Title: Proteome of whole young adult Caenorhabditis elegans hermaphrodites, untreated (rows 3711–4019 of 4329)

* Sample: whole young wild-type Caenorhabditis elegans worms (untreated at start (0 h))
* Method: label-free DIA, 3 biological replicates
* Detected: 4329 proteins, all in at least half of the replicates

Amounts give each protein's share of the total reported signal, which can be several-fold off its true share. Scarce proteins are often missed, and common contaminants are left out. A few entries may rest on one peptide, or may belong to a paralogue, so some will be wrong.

* swan-1 – WD_REPEATS_REGION domain-containing protein: 11 ppm
* CELE_T05C3.6 – PLD phosphodiesterase domain-containing protein: 11 ppm
* swsn-2.2 – SWI/SNF chromatin-remodeling accessory subunit 2: 10 ppm
* vacl-14 – Protein VAC14 homolog: 10 ppm
* mrpl-32 – Large ribosomal subunit protein bL32m: 10 ppm
* hda-3 – Histone deacetylase: 10 ppm
* tps-1 – Alpha,alpha-trehalose-phosphate synthase [UDP-forming] 1: 10 ppm
* psf-2 – Probable DNA replication complex GINS protein PSF2: 10 ppm
* haf-7 – HAlF transporter (PGP related): 10 ppm
* CELE_R07E5.7 – Uncharacterized protein: 10 ppm
* C13B4.1 – DOMON domain-containing protein: 10 ppm
* hum-5 – Myosin IA: 10 ppm
* rpoa-49 – RNA polymerase I associated factor, A49-like protein: 10 ppm
* cmtr-1 – Cap-specific mRNA (nucleoside-2'-O-)-methyltransferase 1: 10 ppm
* CELE_K10C3.4 – Transmembrane protein 98: 10 ppm
* bud-13 – BUD13 homolog: 10 ppm
* moc-3 – Adenylyltransferase and sulfurtransferase MOCS3: 10 ppm
* suf-1 – Suppressor of forked domain-containing protein: 10 ppm
* tsp-9 – Tetraspanin: 10 ppm
* CELE_Y105E8A.2 – Endoplasmic reticulum lectin 1: 10 ppm
* hil-2 – Histone H1.2: 10 ppm
* cpf-1 – Cleavage stimulation factor 50 kDa subunit: 10 ppm
* exh-1 – T20D4.11-like domain-containing protein: 10 ppm
* CELE_Y62E10A.20 – Tim44-like domain-containing protein: 10 ppm
* mrpl-19 – Large ribosomal subunit protein bL19m: 10 ppm
* cyp-34a8 – CYtochrome P450 family: 10 ppm
* CELE_F58A6.1 – Delta(3,5)-Delta(2,4)-dienoyl-CoA isomerase, mitochondrial: 10 ppm
* rpc-25 – DNA-directed RNA polymerase III subunit RPC8: 10 ppm
* rabn-5 – FYVE-type domain-containing protein: 10 ppm
* ddn-1 – Protein containing ALS2cr12 (ALS2CR12) signature: 10 ppm, detected in 2 of 3
* wrb-1 – Guided entry of tail-anchored proteins factor 1: 10 ppm, detected in 2 of 3
* glo-1 – Ras-related protein Rab: 10 ppm
* dpl-1 – Transcription factor dpl-1: 10 ppm
* herc-1 – HECT domain-containing protein: 10 ppm
* cec-7 – Chromo domain-containing protein: 10 ppm
* pap-1 – Poly(A) polymerase: 10 ppm
* phf-10 – PHD finger protein 10: 10 ppm
* ttr-3 – Transthyretin-like protein 3: 10 ppm
* CELE_F55C12.5 – SMP-LTD domain-containing protein: 10 ppm
* asp-12 – Peptidase A1 domain-containing protein: 10 ppm
* mspn-1 – Mitochondrial sorting homolog: 10 ppm
* plag-15 – PhosphoLipase A2 Group: 10 ppm
* CELE_F53C11.1 – CUB_2 domain-containing protein: 10 ppm, detected in 2 of 3
* bmk-1 – Kinesin-like protein: 10 ppm
* CELE_T05D4.5 – Major sperm protein: 10 ppm
* lsy-22 – STI1 domain-containing protein: 10 ppm
* cyp-14a5 – CYtochrome P450 family: 10 ppm
* CELE_Y62E10A.24 – Ribonuclease P protein subunit p20: 9.9 ppm
* hpo-40 – Hypersensitive to pore-forming toxin protein 40: 9.9 ppm
* C31H2.4 – Putative protein C31H2.4: 9.9 ppm
* CELE_K02F6.7 – Tudor domain-containing protein: 9.9 ppm
* CELE_ZK688.11 – Transmembrane protein: 9.9 ppm, detected in 2 of 3
* ZK370.4 – Patatin-like phospholipase domain-containing protein ZK370.4: 9.9 ppm
* arp-11 – Actin-related protein 10: 9.9 ppm
* cpsf-3 – Cleavage and polyadenylation specificity factor subunit 3: 9.9 ppm
* knl-1 – Outer kinetochore KNL1 complex subunit knl-1: 9.9 ppm
* CELE_F15B9.6 – Uncharacterized protein: 9.9 ppm, detected in 2 of 3
* perm-5 – PERMeable eggshell: 9.9 ppm
* agef-1 – SEC7 domain-containing protein: 9.9 ppm
* hpo-32 – Remorin_C domain-containing protein: 9.9 ppm
* comt-4 – O-methyltransferase: 9.8 ppm
* slmp-1 – FHA domain-containing protein: 9.8 ppm
* CELE_D1086.6 – DUF19 domain-containing protein: 9.8 ppm
* ugt-5 – UDP-glucuronosyltransferase: 9.8 ppm
* rnh-1.0 – ribonuclease H: 9.7 ppm
* gldi-11 – SURF6 homolog gldi-11: 9.7 ppm
* CELE_Y39A1A.22 – Xenotropic and polytropic retrovirus receptor 1 homolog: 9.7 ppm
* C02F12.5 – BPTI/Kunitz inhibitor domain-containing protein C02F12.5: 9.7 ppm
* pvf-1 – Platelet-derived growth factor (PDGF) family profile domain-containing protein: 9.7 ppm
* CELE_F26G5.1 – Protein TALPID3: 9.7 ppm, detected in 2 of 3
* him-1 – Structural maintenance of chromosomes protein 1: 9.7 ppm
* mog-5 – Probable pre-mRNA-splicing factor ATP-dependent RNA helicase mog-5: 9.6 ppm
* tmem-208 – Transmembrane protein 208: 9.6 ppm
* crml-1 – CARMIL pleckstrin homology domain-containing protein: 9.6 ppm
* pnpt-1 – polyribonucleotide nucleotidyltransferase: 9.6 ppm
* nol-6 – Nucleolar protein 6: 9.6 ppm
* mdmh-35 – Uncharacterized protein mdmh-35: 9.6 ppm
* ced-7 – ABC transporter ced-7: 9.6 ppm
* CELE_Y7A9A.1 – Gamma-glutamyltranspeptidase 1: 9.6 ppm
* C06H5.6 – Major facilitator superfamily (MFS) profile domain-containing protein: 9.6 ppm
* hsp-16.1 – Heat shock protein Hsp-16.1/Hsp-16.11: 9.6 ppm
* CELE_F14H3.6 – Non-structural maintenance of chromosomes element 4: 9.6 ppm
* CELE_M60.4 – MARVEL domain-containing protein: 9.6 ppm
* CELE_Y48C3A.20 – tRNA pseudouridine(55) synthase: 9.6 ppm
* CELE_F54D11.4: 9.5 ppm
* CELE_K12H6.6 – TLC domain-containing protein: 9.5 ppm, detected in 2 of 3
* CELE_R05H10.3 – Dot/Icm T4SS effector: 9.5 ppm
* B0464.6 – Uncharacterized protein B0464.6: 9.5 ppm
* eelo-1 – Early ELOngation arrest: 9.5 ppm
* gvd-1 – Mediator of RNA polymerase II transcription subunit 21: 9.5 ppm
* F10B5.2 – Protein AAR2 homolog: 9.5 ppm
* CELE_F26A3.1 – Lipid droplet-associated hydrolase: 9.5 ppm, detected in 2 of 3
* tat-1 – Phospholipid-transporting ATPase tat-1: 9.5 ppm
* clec-209 – C-type lectin domain-containing protein: 9.5 ppm
* C08E8.4 – NADAR domain-containing protein: 9.5 ppm
* prx-3 – Peroxisomal biogenesis factor 3: 9.5 ppm
* dve-1 – Homeobox protein dve-1: 9.4 ppm
* npp-22 – Nucleoporin ndc-1: 9.4 ppm
* fzy-1 – WD repeat-containing protein fzy-1: 9.4 ppm
* mrp-3 – ABC transmembrane type-1 domain-containing protein: 9.4 ppm
* ttr-53 – Transthyretin-like family protein: 9.4 ppm
* CELE_H40L08.1 – UBX domain-containing protein: 9.4 ppm
* cua-1 – P-type Cu(+) transporter: 9.4 ppm
* acs-21 – Fatty Acid CoA Synthetase family: 9.4 ppm
* mei-1 – Meiotic spindle formation protein mei-1: 9.4 ppm
* lgc-32 – Neurotransmitter-gated ion-channel ligand-binding domain-containing protein: 9.3 ppm, detected in 2 of 3
* CELE_Y39B6A.10 – Uncharacterized protein: 9.3 ppm
* ugt-1 – glucuronosyltransferase: 9.3 ppm
* hpo-35 – PB1 domain-containing protein: 9.3 ppm
* lam-3 – Laminin subunit alpha lam-3: 9.3 ppm
* xpo-3 – Exportin-T: 9.3 ppm
* rpoa-1 – DNA-directed RNA polymerase subunit: 9.3 ppm
* mage-1 – MAGE domain-containing protein: 9.3 ppm
* chmp-7 – Charged multivesicular body protein 7: 9.2 ppm
* fbl-1 – Fibulin-1: 9.2 ppm
* CELE_Y25C1A.7 – Protein YIPF: 9.2 ppm, detected in 2 of 3
* cdc-48.3 – ATPase family protein 2 homolog: 9.2 ppm
* C44E12.1 – Peptidase M20 dimerisation domain-containing protein: 9.2 ppm
* ham-3 – SWI/SNF chromatin-remodeling accessory subunit 1: 9.2 ppm
* kdin-1 – KAP NTPase domain-containing protein: 9.2 ppm
* let-363 – Target of rapamycin homolog: 9.1 ppm
* CELE_T14B4.3 – VWFA domain-containing protein: 9.1 ppm
* CELE_ZK484.3 – Histone H1: 9.1 ppm
* pola-1 – DNA polymerase: 9.1 ppm
* mrck-1 – Serine/threonine-protein kinase mrck-1: 9.1 ppm
* elof-1 – Transcription elongation factor 1 homolog: 9.1 ppm
* F25B5.6 – Putative folylpolyglutamate synthase: 9.1 ppm
* pph-6 – Serine/threonine-protein phosphatase 6 catalytic subunit: 9 ppm
* sago-1 – Piwi-like protein: 9 ppm
* efk-1 – Eukaryotic elongation factor 2 kinase: 9 ppm
* C54D2.1: 9 ppm
* htp-3 – HORMA domain-containing protein: 9 ppm
* nol-14 – Nucleolar protein 14: 9 ppm
* C35B1.4 – Secreted protein: 9 ppm
* thn-1 – Pathogenesis-related protein 5-like: 9 ppm, detected in 2 of 3
* rab-3 – Ras-related protein Rab-3: 9 ppm, detected in 2 of 3
* CELE_F13C5.2 – Bromo domain-containing protein: 9 ppm
* pkhm-2 – RUN domain-containing protein: 9 ppm
* cyn-4 – Peptidyl-prolyl cis-trans isomerase 4: 8.9 ppm
* CELE_Y61A9LA.10 – Bms1-type G domain-containing protein: 8.9 ppm
* CELE_K07A12.1 – Nulp1-pending protein: 8.9 ppm
* oga-1 – protein O-GlcNAcase: 8.9 ppm
* trip-4 – ASC-1: 8.9 ppm
* C24B5.4 – DUF1907 domain-containing protein: 8.9 ppm
* B0361.3 – Uncharacterized protein B0361.3: 8.9 ppm
* CELE_F20D6.5 – CHK kinase-like domain-containing protein: 8.9 ppm
* tsr-1: 8.9 ppm
* igdb-2 – Ig-like and fibronectin type-III domain-containing protein 2: 8.9 ppm
* CELE_R08E3.2: 8.9 ppm
* CELE_F02D8.4 – Peptidase M14 carboxypeptidase A domain-containing protein: 8.9 ppm
* top-3b – DNA topoisomerase: 8.9 ppm
* klp-12 – Kinesin-like protein klp-12: 8.9 ppm
* smgl-1 – Neuroblastoma-amplified sequence: 8.8 ppm
* tomm-7 – Mitochondrial import receptor subunit TOM7 homolog: 8.8 ppm
* mdt-8 – Mediator of RNA polymerase II transcription subunit 8: 8.8 ppm
* CELE_F55C10.5 – Protein phosphatase 1 regulatory subunit 14B: 8.8 ppm
* mep-1 – MOG interacting and ectopic P-granules protein 1: 8.8 ppm
* CELE_Y4C6B.7 – Activin_recp domain-containing protein: 8.8 ppm
* pole-2 – Probable DNA polymerase epsilon subunit 2: 8.8 ppm
* ocrl-1 – Rho-GAP domain-containing protein: 8.8 ppm
* rad-51 – DNA repair protein RAD51 homolog: 8.8 ppm
* R04B3.2 – Putative N(4)-(beta-N-acetylglucosaminyl)-L-asparaginase: 8.8 ppm
* sdpn-1 – SH3 domain-containing protein: 8.8 ppm
* smrd-1 – SWI/SNF-related matrix-associated actin-dependent regulator of chromatin subfamily A containing DEAD/H box 1 homolog: 8.7 ppm
* slc-36.1 – Amino acid transporter transmembrane domain-containing protein: 8.7 ppm
* cest-1.2 – Carboxylic ester hydrolase: 8.7 ppm
* CELE_T21D12.12 – BPTI/Kunitz inhibitor domain-containing protein: 8.7 ppm
* pro-3 – Protein SDA1 homolog: 8.7 ppm
* chat-1 – CDC50 family protein chat-1: 8.7 ppm, detected in 2 of 3
* dib-1 – Thioredoxin-like protein: 8.6 ppm
* symk-1 – DUF3453 domain-containing protein: 8.6 ppm
* CELE_R04D3.2 – Uncharacterized protein: 8.6 ppm, detected in 2 of 3
* CELE_F42A9.8 – CBFD_NFYB_HMF domain-containing protein: 8.6 ppm
* add-2 – Class II aldolase/adducin N-terminal domain-containing protein: 8.6 ppm
* vars-1 – valine--tRNA ligase: 8.6 ppm, detected in 2 of 3
* ttr-50 – Transthyretin-like family protein: 8.6 ppm
* CELE_F12F6.1 – BEN domain-containing protein: 8.6 ppm
* unc-69 – Short coiled-coil protein homolog: 8.6 ppm, detected in 2 of 3
* zmp-3 – Matrix metalloproteinase-C: 8.6 ppm
* ttr-1 – Transthyretin-like protein 1: 8.5 ppm
* CELE_Y95D11A.1 – Large ribosomal subunit protein mL52: 8.5 ppm
* C25A11.2 – BTB domain-containing protein: 8.5 ppm
* sedl-1 – Probable trafficking protein particle complex subunit 2: 8.5 ppm
* vps-33.1 – Vacuolar protein sorting-associated protein 33A: 8.5 ppm
* set-18 – Histone-lysine N-methyltransferase set-18: 8.5 ppm
* air-2 – Aurora/IPL1-related protein kinase 2: 8.5 ppm
* CELE_T21C9.6 – Phosphoenolpyruvate synthase: 8.5 ppm
* T05H10.4 – Uncharacterized protein T05H10.4: 8.4 ppm
* C47D12.2 – Dymeclin: 8.4 ppm
* orc-5 – Origin recognition complex subunit 5 C-terminal domain-containing protein: 8.4 ppm
* CELE_ZK856.16 – Ovule protein: 8.4 ppm
* nmat-2 – Nicotinamide/nicotinic acid mononucleotide adenylyltransferase 2: 8.4 ppm, detected in 2 of 3
* nas-20 – Zinc metalloproteinase nas-20: 8.4 ppm
* CELE_F54B3.1 – Protein SZT2: 8.4 ppm
* ung-1 – Uracil-DNA glycosylase: 8.4 ppm
* egl-3 – Neuroendocrine convertase 2: 8.4 ppm
* C47G2.3 – Mitochondrial import inner membrane translocase subunit tim-22: 8.4 ppm
* C24H12.4 – RNA helicase: 8.4 ppm, detected in 2 of 3
* C03H5.3 – SRF-dependent transcription regulation-associated protein: 8.4 ppm
* casc-3 – Protein CASC3: 8.4 ppm
* fndc-1 – FUN14 domain-containing protein fndc-1: 8.3 ppm
* cyp-33c9 – CYtochrome P450 family: 8.3 ppm
* gem-4 – Nicotinic receptor-associated protein 1: 8.3 ppm
* cyk-4 – Rac GTPase-activating protein 1: 8.3 ppm
* pgp-3 – Multidrug resistance protein pgp-3: 8.3 ppm
* vps-16 – Vacuolar protein sorting-associated protein 16 homolog: 8.3 ppm
* toca-1 – Transducer of Cdc42-dependent actin assembly protein 1 homolog: 8.3 ppm
* trpp-4 – Trafficking protein particle complex subunit: 8.2 ppm
* syx-5 – Putative syntaxin-5: 8.2 ppm
* nra-1 – Nicotinic receptor-associated protein 1: 8.2 ppm
* CELE_Y69H2.3 – Follistatin-like domain-containing protein: 8.2 ppm
* rtfo-1 – RNA polymerase-associated protein RTF1 homolog: 8.2 ppm
* lsy-27 – Zinc finger protein lsy-27: 8.2 ppm
* pmk-1 – Mitogen-activated protein kinase pmk-1: 8.1 ppm
* cyp-29a2 – Cytochrome P450: 8.1 ppm
* miro-1 – Mitochondrial Rho GTPase 1: 8.1 ppm
* rad-50 – DNA repair protein rad-50: 8.1 ppm
* C55A6.3 – DeHydrogenases, Short chain: 8.1 ppm
* CELE_Y71H2B.5 – Aminotran_5 domain-containing protein: 8.1 ppm
* CELE_ZC204.12 – MATH domain-containing protein: 8.1 ppm
* T05G5.5 – Uncharacterized protein T05G5.5: 8 ppm
* trxr-2 – Probable glutathione reductase 2: 8 ppm
* sec-16a.2 – Protein transport protein sec16: 8 ppm
* pcf-11 – Polyadenylation and cleavage factor homolog 11: 8 ppm
* dph-1 – 2-(3-amino-3-carboxypropyl)histidine synthase subunit 1: 8 ppm
* cyld-1 – ubiquitinyl hydrolase 1: 8 ppm
* CELE_Y110A2AR.1 – Receptor expression-enhancing protein: 7.9 ppm
* dnc-6 – Dynactin subunit 6: 7.9 ppm
* F10D7.3 – Uncharacterized monothiol glutaredoxin F10D7.3: 7.9 ppm, detected in 2 of 3
* unc-16 – JNK-interacting protein: 7.9 ppm
* sig-7 – Peptidyl-prolyl cis-trans isomerase sig-7: 7.9 ppm
* CELE_F54D10.7 – Ubiquitin-like domain-containing protein: 7.9 ppm
* mrp-1 – ABC-type glutathione-S-conjugate transporter: 7.9 ppm
* T19C3.5 – Uncharacterized protein T19C3.5: 7.9 ppm
* C18D11.1 – Uncharacterized protein: 7.9 ppm, detected in 2 of 3
* acp-7 – ACid Phosphatase family: 7.9 ppm
* trpp-8 – Trafficking protein particle complex subunit 8: 7.9 ppm
* CELE_F23F1.5 – Snurportin-1: 7.9 ppm, detected in 2 of 3
* xpb-1 – General transcription and DNA repair factor IIH helicase/translocase subunit XPB: 7.9 ppm, detected in 2 of 3
* cyp-25a1 – Cytochrome P450: 7.8 ppm
* dscc-1 – Sister chromatid cohesion protein DCC1: 7.8 ppm
* Y37E11AM.3: 7.8 ppm
* cyk-3 – Ubiquitin carboxyl-terminal hydrolase cyk-3: 7.8 ppm
* ipla-3 – phospholipase A2: 7.8 ppm
* cyn-16 – Spliceosome-associated protein CWC27 homolog: 7.8 ppm
* CELE_F35G2.1 – Sulfhydryl oxidase: 7.8 ppm
* C14B1.3 – F-box domain-containing protein: 7.8 ppm, detected in 2 of 3
* ttc-7 – Tetratricopeptide repeat protein 7 N-terminal domain-containing protein: 7.8 ppm
* F09G2.8 – Probable phospholipase D F09G2.8: 7.8 ppm
* prx-5 – TPR_REGION domain-containing protein: 7.7 ppm
* CELE_Y62E10A.23 – Mediator complex subunit 9: 7.7 ppm
* lex-1 – Tat-binding homolog 7: 7.7 ppm
* CELE_Y19D10B.6 – Peptidase_M13 domain-containing protein: 7.7 ppm, detected in 2 of 3
* gst-15 – glutathione transferase: 7.7 ppm
* CELE_F58H1.7 – Prohormone-4: 7.7 ppm, detected in 2 of 3
* T20B12.3 – Uncharacterized protein T20B12.3: 7.7 ppm
* gld-2 – Poly(A) RNA polymerase gld-2: 7.7 ppm
* arch-1 – Protein archease-like: 7.7 ppm
* smg-3 – MIF4G domain-containing protein: 7.6 ppm
* CELE_F35H10.6 – Spindle and kinetochore-associated protein 2: 7.6 ppm
* CELE_R11H6.5 – DZF domain-containing protein: 7.6 ppm
* CELE_Y48G10A.2 – RING-type E3 ubiquitin transferase: 7.6 ppm
* ubr-1 – E3 ubiquitin-protein ligase ubr-1: 7.6 ppm
* bec-1 – Beclin homolog: 7.6 ppm
* nas-9 – Zinc metalloproteinase nas-9: 7.6 ppm
* cwf-19L1 – CWF19-like protein 1 homolog: 7.5 ppm
* C24A3.4 – Alpha-methylacyl-CoA racemase: 7.5 ppm, detected in 2 of 3
* C06E1.9 – Uncharacterized protein C06E1.9: 7.5 ppm
* pcp-2 – Peptidase S28: 7.5 ppm
* mau-2 – Maternal uncoordinated protein 2: 7.5 ppm
* ftn-1 – Ferritin: 7.5 ppm
* prp-4 – Pre-mRNA processing factor 4 (PRP4)-like domain-containing protein: 7.5 ppm
* hxk-1 – Phosphotransferase: 7.5 ppm
* aap-1 – Phosphoinositide 3-kinase adapter subunit: 7.5 ppm
* zig-9 – Ig-like domain-containing protein: 7.5 ppm
* moa-2 – Protein moa-2: 7.4 ppm, detected in 2 of 3
* CELE_Y47D3A.13 – DUF4349 domain-containing protein: 7.4 ppm
* asp-8 – Peptidase A1 domain-containing protein: 7.4 ppm
* eng-1 – Mannosyl-glycoprotein endo-beta-N-acetylglucosaminidase: 7.4 ppm
* C55A6.7 – DeHydrogenases, Short chain: 7.3 ppm
* clec-190 – C-type LECtin: 7.3 ppm
* orc-3 – ORC_WH_C domain-containing protein: 7.3 ppm
* vrk-1 – Serine/threonine-protein kinase VRK1: 7.3 ppm
* CELE_Y37H2A.14 – Transmembrane protein: 7.3 ppm
* C41G11.1 – Calcineurin-like phosphoesterase domain-containing protein: 7.3 ppm
* CELE_Y37D8A.3 – Abnormal cell migration protein 18-like fibronectin type I domain-containing protein: 7.3 ppm
* clec-80 – C-type lectin domain-containing protein: 7.3 ppm
* CELE_F25B4.8 – CENP-V/GFA domain-containing protein: 7.2 ppm, detected in 2 of 3
* CELE_F58F9.3 – S1 motif domain-containing protein: 7.2 ppm
* perm-3 – ER membrane protein complex subunit 4: 7.2 ppm
* lipl-7 – Lipase: 7.2 ppm
* msh-2 – DNA mismatch repair proteins mutS family domain-containing protein: 7.2 ppm
* rbg-1 – Rab3 GTPase-activating protein catalytic subunit: 7.2 ppm
* ceh-44 – Protein CASP: 7.1 ppm
* bcmo-2 – Beta,beta-carotene 9',10'-oxygenase: 7.1 ppm
* mans-3 – alpha-1,2-Mannosidase: 7.1 ppm
* hum-2 – Dilute domain-containing protein: 7.1 ppm
* wars-2: 7.1 ppm
* B0035.13 – Fungal lipase-type domain-containing protein: 7.1 ppm, detected in 2 of 3
* spn-4 – PIP-1: 7.1 ppm
* CELE_ZC8.6 – Phosphatidylinositol 4-kinase type 2: 7.1 ppm
* tes-1 – TEStin (Human testis-derived transcript) homolog: 7.1 ppm
* unc-73 – CRAL-TRIO domain-containing protein: 7.1 ppm
* CELE_Y87G2A.19 – LITAF domain-containing protein: 7 ppm
* CELE_T09B4.5 – Uncharacterized protein: 7 ppm
* pitr-3 – Phosphate transporter: 7 ppm
* CELE_T09F3.2 – Carrier protein (C2): 7 ppm
* C09F5.1 – BRICHOS domain-containing protein C09F5.1: 7 ppm, detected in 2 of 3
* tdrd-3 – Survival of motor neuron-related-splicing factor 30: 7 ppm